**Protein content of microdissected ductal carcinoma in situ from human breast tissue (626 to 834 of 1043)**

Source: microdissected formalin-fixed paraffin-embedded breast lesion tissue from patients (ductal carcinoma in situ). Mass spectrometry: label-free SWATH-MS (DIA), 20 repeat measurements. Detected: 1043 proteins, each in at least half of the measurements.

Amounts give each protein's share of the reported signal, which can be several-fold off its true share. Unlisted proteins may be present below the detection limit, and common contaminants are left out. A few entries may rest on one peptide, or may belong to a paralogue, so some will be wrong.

626. Eukaryotic translation initiation factor 6 (EIF6)	0.026%
627. Eukaryotic translation initiation factor 4B (EIF4B)	0.026%
628. UV excision repair protein RAD23 homolog B (RAD23B)	0.026%
629. N-acetylneuraminate-9-phosphate synthase (NANS)	0.026%
630. Electron transfer flavoprotein subunit beta (ETFB)	0.026%
631. Peptidyl-prolyl cis-trans isomerase FKBP9 (FKBP9)	0.026%
632. Adenosylhomocysteinase (AHCY)	0.026%
633. Small ribosomal subunit protein uS17 (RPS11)	0.025%
634. Proteasome subunit alpha type-1 (PSMA1)	0.025%
635. NADH dehydrogenase [ubiquinone] 1 subunit C2 (NDUFC2/NDUFC2-KCTD14)	0.025%
636. C4b-binding protein alpha chain (C4BPA)	0.025%
637. Acid ceramidase (ASAH1)	0.025%
638. Proteasome subunit beta type-4 (PSMB4)	0.025%
639. Calponin-3 (CNN3)	0.025%
640. Putative coiled-coil-helix-coiled-coil-helix domain-containing protein CHCHD2P9, mitochondrial (CHCHD2P9/CHCHD2)	0.025%
641. Vesicle-fusing ATPase (NSF)	0.025%
642. Glucose-6-phosphate 1-dehydrogenase (G6PD)	0.025%
643. Sorbitol dehydrogenase (SORD)	0.025%
644. Vesicle-trafficking protein SEC22b (SEC22B)	0.025%
645. THO complex subunit 4 (ALYREF)	0.025%
646. Dihydrolipoyl dehydrogenase, mitochondrial (DLD)	0.025%
647. Large ribosomal subunit protein uL24 (RPL26/RPL26L1)	0.024%
648. Leukotriene A-4 hydrolase (LTA4H)	0.024%
649. Pyridoxal phosphate homeostasis protein (PLPBP)	0.024%
650. Cytochrome c oxidase subunit 6C (COX6C)	0.024%
651. RNA-splicing ligase RtcB homolog (RTCB)	0.024%
652. Arginine--tRNA ligase, cytoplasmic (RARS1)	0.024%
653. SRA stem-loop-interacting RNA-binding protein, mitochondrial (SLIRP)	0.024%
654. Palladin (PALLD)	0.024%
655. Large ribosomal subunit protein uL29 (RPL35)	0.024%
656. Large ribosomal subunit protein uL10 (RPLP0)	0.024%
657. Heat shock 70 kDa protein 4 (HSPA4)	0.024%
658. Sulfide:quinone oxidoreductase, mitochondrial (SQOR)	0.024%
659. Stathmin (STMN1)	0.024%
660. Probable ATP-dependent RNA helicase DDX17 (DDX17)	0.024%
661. Cathepsin Z (CTSZ)	0.024%
662. Large ribosomal subunit protein uL22 (RPL17)	0.024%
663. Isocitrate dehydrogenase [NADP] cytoplasmic (IDH1)	0.024%
664. Heterogeneous nuclear ribonucleoprotein L (HNRNPL)	0.024%
665. Tumor protein D54 (TPD52L2)	0.024%
666. Plasminogen (PLG)	0.024%
667. Fascin (FSCN1)	0.024%
668. Ubiquitin-conjugating enzyme E2 variant 1 (UBE2V1)	0.024%
669. Annexin A7 (ANXA7)	0.024%
670. Splicing factor 3A subunit 3 (SF3A3)	0.024%
671. BolA-like protein 2 (BOLA2)	0.024%
672. Proteasome subunit alpha type-5 (PSMA5)	0.023%
673. PRA1 family protein 2 (PRAF2)	0.023%
674. Collagen triple helix repeat-containing protein 1 (CTHRC1)	0.023%
675. Host cell factor 1 (HCFC1)	0.023%
676. Proteasome subunit alpha type-7 (PSMA7)	0.023%
677. Delta(3,5)-Delta(2,4)-dienoyl-CoA isomerase, mitochondrial (ECH1)	0.023%
678. Extended synaptotagmin-1 (ESYT1)	0.023%
679. Hydroxyacyl-coenzyme A dehydrogenase, mitochondrial (HADH)	0.023%
680. Fumarylacetoacetase (FAH)	0.023%
681. DNA-dependent protein kinase catalytic subunit (PRKDC)	0.023%
682. Paralemmin-1 (PALM)	0.023%
683. Surfeit locus protein 4 (SURF4)	0.023%
684. Signal recognition particle 9 kDa protein (SRP9)	0.023%
685. ATP-dependent 6-phosphofructokinase, liver type (PFKL)	0.023%
686. Eukaryotic translation initiation factor 2 subunit 1 (EIF2S1)	0.023%
687. Inosine-5'-monophosphate dehydrogenase 2 (IMPDH2)	0.023%
688. Septin-9 (SEPTIN9)	0.023%
689. Vacuolar protein sorting-associated protein 4B (VPS4B)	0.023%
690. Acidic leucine-rich nuclear phosphoprotein 32 family member A (ANP32A)	0.023%
691. Protein phosphatase 1 regulatory subunit 12A (PPP1R12A)	0.022%
692. Catenin delta-1 (CTNND1)	0.022%
693. Septin-8 (SEPTIN8)	0.022%
694. Obg-like ATPase 1 (OLA1)	0.022%
695. MICOS complex subunit MIC60 (IMMT)	0.022%
696. DNA damage-binding protein 1 (DDB1)	0.022%
697. Staphylococcal nuclease domain-containing protein 1 (SND1)	0.022%
698. Protein ERGIC-53 (LMAN1)	0.022%
699. Multifunctional protein CAD (CAD)	0.022%
700. Nuclear ubiquitous casein and cyclin-dependent kinase substrate 1 (NUCKS1)	0.022%
701. Thrombospondin-2 (THBS2)	0.022%
702. Sarcoplasmic/endoplasmic reticulum calcium ATPase 2 (ATP2A2)	0.022%
703. Large ribosomal subunit protein uL3 (RPL3)	0.022%
704. Prohibitin-2 (PHB2)	0.022%
705. Parathymosin (PTMS)	0.022%
706. Septin-7 (SEPTIN7)	0.022%
707. Protein PML (PML)	0.022%
708. DNA repair nuclease/redox regulator APEX1 (APEX1)	0.022%
709. RuvB-like 1 (RUVBL1)	0.022%
710. Lysozyme C (LYZ)	0.022%
711. Chymase (CMA1)	0.022%
712. Immunoglobulin kappa variable 1-5 (IGKV1-5)	0.022%
713. EH domain-containing protein 4 (EHD4)	0.022%
714. RNA-binding protein 39 (RBM39)	0.021%
715. Peptidyl-prolyl cis-trans isomerase FKBP2 (FKBP2)	0.021%
716. Nascent polypeptide-associated complex subunit alpha, muscle-specific form (NACA)	0.021%
717. Copine-1 (CPNE1)	0.021%
718. Very long-chain specific acyl-CoA dehydrogenase, mitochondrial (ACADVL)	0.021%
719. Non-selective voltage-gated ion channel VDAC2 (VDAC2)	0.021%
720. 14-3-3 protein epsilon (YWHAE)	0.021%
721. Guanine nucleotide-binding protein G(I)/G(S)/G(T) subunit beta-1 (GNB1)	0.021%
722. Ras-related C3 botulinum toxin substrate 1 (RAC1)	0.021%
723. Activated RNA polymerase II transcriptional coactivator p15 (SUB1)	0.021%
724. Vacuolar protein sorting-associated protein 35 (VPS35)	0.021%
725. Eukaryotic initiation factor 4A-III (EIF4A3)	0.021%
726. Fibulin-1 (FBLN1)	0.021%
727. Rho GDP-dissociation inhibitor 2 (ARHGDIB)	0.021%
728. Guanine nucleotide-binding protein subunit alpha-11 (GNA11)	0.02%
729. Mitochondrial carrier homolog 2 (MTCH2)	0.02%
730. Adipocyte enhancer-binding protein 1 (AEBP1)	0.02%
731. PRA1 family protein 3 (ARL6IP5)	0.02%
732. Sarcoplasmic/endoplasmic reticulum calcium ATPase 3 (ATP2A3)	0.02%
733. 26S proteasome regulatory subunit 7 (PSMC2)	0.02%
734. Myosin-14 (MYH14)	0.02%
735. ATP synthase F(1) complex subunit gamma, mitochondrial (ATP5F1C)	0.02%
736. START domain-containing protein 10 (STARD10)	0.02%
737. Deoxynucleoside triphosphate triphosphohydrolase SAMHD1 (SAMHD1)	0.02%
738. Small ribosomal subunit protein eS10 (RPS10)	0.02%
739. Phosphoenolpyruvate carboxykinase [GTP], mitochondrial (PCK2)	0.02%
740. Cytochrome c oxidase subunit 4 isoform 1, mitochondrial (COX4I1)	0.02%
741. Olfactomedin-like protein 1 (OLFML1)	0.02%
742. Proteasome subunit alpha type-2 (PSMA2)	0.02%
743. Serum amyloid P-component (APCS)	0.02%
744. Dipeptidyl peptidase 2 (DPP7)	0.02%
745. Dynactin subunit 2 (DCTN2)	0.019%
746. ATP-dependent RNA helicase DDX3X (DDX3X)	0.019%
747. GDP-mannose 4,6 dehydratase (GMDS)	0.019%
748. RNA-binding protein EWS (EWSR1)	0.019%
749. Thymosin beta-4 (TMSB4X)	0.019%
750. Collagen alpha-1(XV) chain (COL15A1)	0.019%
751. SAP domain-containing ribonucleoprotein (SARNP)	0.019%
752. Desmin (DES)	0.019%
753. Integrin alpha-6 (ITGA6)	0.019%
754. CYFIP-related Rac1 interactor B (CYRIB)	0.018%
755. Valine--tRNA ligase (VARS1)	0.018%
756. Rho-related GTP-binding protein RhoG (RHOG)	0.018%
757. Latexin (LXN)	0.018%
758. Sorcin (SRI)	0.018%
759. PDZ and LIM domain protein 4 (PDLIM4)	0.018%
760. Complement component C8 gamma chain (C8G)	0.018%
761. Scavenger receptor cysteine-rich domain-containing protein DMBT1 (DMBT1)	0.018%
762. Desmoplakin (DSP)	0.018%
763. Complement C1q subcomponent subunit A (C1QA)	0.018%
764. Serine/arginine repetitive matrix protein 2 (SRRM2)	0.018%
765. N(G),N(G)-dimethylarginine dimethylaminohydrolase 1 (DDAH1)	0.018%
766. Dynein light chain roadblock-type 2 (DYNLRB2/DYNLRB1)	0.018%
767. Eosinophil cationic protein (RNASE3)	0.017%
768. Nucleosome assembly protein 1 like 4 (NAP1L4)	0.017%
769. Clathrin light chain A (CLTA)	0.017%
770. Hypoxia up-regulated protein 1 (HYOU1)	0.017%
771. PDZ and LIM domain protein 7 (PDLIM7)	0.017%
772. Long-chain-fatty-acid--CoA ligase 1 (ACSL1)	0.017%
773. Complement C1q subcomponent subunit C (C1QC)	0.017%
774. NADH dehydrogenase [ubiquinone] 1 alpha subcomplex subunit 13 (NDUFA13)	0.017%
775. Cytoplasmic FMR1-interacting protein 1 (CYFIP1)	0.017%
776. Sorting nexin-12 (SNX12)	0.017%
777. Phenylalanine--tRNA ligase beta subunit (FARSB)	0.017%
778. Phosphopentomutase (PGM2)	0.017%
779. Nicotinamide N-methyltransferase (NNMT)	0.017%
780. B-cell receptor-associated protein 31 (BCAP31)	0.017%
781. ATP synthase peripheral stalk subunit d, mitochondrial (ATP5PD)	0.017%
782. Ankyrin-1 (ANK1)	0.017%
783. Tryptophan--tRNA ligase, cytoplasmic (WARS1)	0.017%
784. Endophilin-A2 (SH3GL1)	0.017%
785. Translationally-controlled tumor protein (TPT1)	0.017%
786. Proteasome activator complex subunit 1 (PSME1)	0.017%
787. NAD(P) transhydrogenase, mitochondrial (NNT)	0.017%
788. Fibulin-5 (FBLN5)	0.017%
789. Platelet-activating factor acetylhydrolase IB subunit alpha1 (PAFAH1B3)	0.017%
790. Arfaptin-1 (ARFIP1)	0.017%
791. DnaJ homolog subfamily B member 1 (DNAJB1)	0.017%
792. Aspartate aminotransferase, mitochondrial (GOT2)	0.017%
793. Thioredoxin (TXN)	0.017%
794. Thymidylate kinase (DTYMK)	0.017%
795. V-type proton ATPase subunit B, brain isoform (ATP6V1B2)	0.017%
796. Torsin-1A-interacting protein 1 (TOR1AIP1)	0.017%
797. PDZ and LIM domain protein 3 (PDLIM3)	0.017%
798. Protein kinase C and casein kinase substrate in neurons protein 2 (PACSIN2)	0.017%
799. 2,4-dienoyl-CoA reductase [(3E)-enoyl-CoA-producing], mitochondrial (DECR1)	0.017%
800. Nucleolar protein 56 (NOP56)	0.017%
801. S-adenosylmethionine synthase isoform type-2 (MAT2A)	0.016%
802. 26S proteasome non-ATPase regulatory subunit 5 (PSMD5)	0.016%
803. Drebrin-like protein (DBNL)	0.016%
804. Calpastatin (CAST)	0.016%
805. Plastin-3 (PLS3)	0.016%
806. Apoptosis regulator BAX (BAX)	0.016%
807. Septin-11 (SEPTIN11)	0.016%
808. Tubulin-specific chaperone A (TBCA)	0.016%
809. BUB3-interacting and GLEBS motif-containing protein ZNF207 (ZNF207)	0.016%
810. SUMO-activating enzyme subunit 2 (UBA2)	0.016%
811. Large ribosomal subunit protein eL36 (RPL36)	0.016%
812. HLA class I histocompatibility antigen, C alpha chain (HLA-C)	0.016%
813. F-actin-capping protein subunit alpha-1 (CAPZA1)	0.016%
814. Bifunctional glutamate/proline--tRNA ligase (EPRS1)	0.016%
815. T-complex protein 1 subunit epsilon (CCT5)	0.016%
816. Barrier-to-autointegration factor (BANF1)	0.016%
817. Osteoclast-stimulating factor 1 (OSTF1)	0.016%
818. Puromycin-sensitive aminopeptidase (NPEPPS)	0.016%
819. Proteasome subunit alpha type-6 (PSMA6)	0.016%
820. Low molecular weight phosphotyrosine protein phosphatase (ACP1)	0.016%
821. Hematopoietic lineage cell-specific protein (HCLS1)	0.016%
822. Kininogen-1 (KNG1)	0.016%
823. 26S proteasome regulatory subunit 6B (PSMC4)	0.015%
824. UDP-glucose 6-dehydrogenase (UGDH)	0.015%
825. Ras-related protein R-Ras (RRAS)	0.015%
826. Heme-binding protein 1 (HEBP1)	0.015%
827. eIF5-mimic protein 1 (BZW2)	0.015%
828. Protein SGT1 homolog (SUGT1)	0.015%
829. Protein arginine N-methyltransferase 5 (PRMT5)	0.015%
830. Protein NipSnap homolog 1 (NIPSNAP1)	0.015%
831. Matrin-3 (MATR3)	0.015%
832. ATP-citrate synthase (ACLY)	0.015%
833. NADH-cytochrome b5 reductase 3 (CYB5R3)	0.015%
834. Isochorismatase domain-containing protein 1 (ISOC1)	0.015%